**Tc00.1047053510187.20 (Tyrosine aminotransferase, putative) in Trypanosoma cruzi [Q4E4E9]**

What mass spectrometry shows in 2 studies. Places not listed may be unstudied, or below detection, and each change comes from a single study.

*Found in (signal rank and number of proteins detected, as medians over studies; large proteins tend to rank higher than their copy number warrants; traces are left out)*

• epimastigotes: no. 490 of 7500 (1 study)
• cultured cells: no. 530 of 1900 (1 study)
• trypomastigotes: no. 740 of 3400 (1 study)
• cultured cells: no. 830 of 1900 (1 study)